**Streptococcus pneumoniae licC – Choline-phosphate cytidylyltransferase [Q8DPI6]**

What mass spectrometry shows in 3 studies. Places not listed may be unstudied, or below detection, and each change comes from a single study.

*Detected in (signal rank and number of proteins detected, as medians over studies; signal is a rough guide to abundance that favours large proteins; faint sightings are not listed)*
cultured cells | no. 310 of 1000 (3 studies, 100 to 480)

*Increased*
cultures of Streptococcus pneumoniae strain 180-15; RPMI with glucose vs serum: 2.8× (n=6)
cultures of Streptococcus pneumoniae strain 180-15; RPMI with galactose vs serum: 2.4× (n=6)
cultures of Streptococcus pneumoniae strain 180-2; RPMI with galactose vs serum: 1.6× (n=6)
cultures of Streptococcus pneumoniae strain 4559; RPMI with glucose vs serum: 2.8× (n=6); this study has 2 more such comparisons